## EXLA2, Expansin-like A2 in Oryza sativa

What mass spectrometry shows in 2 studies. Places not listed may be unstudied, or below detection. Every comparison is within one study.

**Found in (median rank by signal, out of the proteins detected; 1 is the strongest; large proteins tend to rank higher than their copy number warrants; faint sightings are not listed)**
* leaf [rank 4600 of 7500 (1 study)]

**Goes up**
* 150 mM NaCl (12 h) vs untreated, in leaves of two-week-old hydroponically grown rice plants: 2.2-fold (n=3)

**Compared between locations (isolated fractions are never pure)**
* seed vs leaf, in Oryza sativa: 8.4-fold higher (n=3)